## NFS1 Aminotran_5 domain-containing protein, Chlorocebus sabaeus

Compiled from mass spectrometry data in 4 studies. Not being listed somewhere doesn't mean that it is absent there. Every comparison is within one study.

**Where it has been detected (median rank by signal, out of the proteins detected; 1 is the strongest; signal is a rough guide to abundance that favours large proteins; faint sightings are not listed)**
- COS-7 cells | no. 3300 of 7900 (1 study)
- Vero E6 cells | no. 2800 of 5100 (2 studies, 1400 to 4200)
- Vero E6 cells (Chlorocebus sabaeus with Severe acute respiratory syndrome coronavirus 2) | no. 2700 of 4400 (3 studies, 1800 to 4100)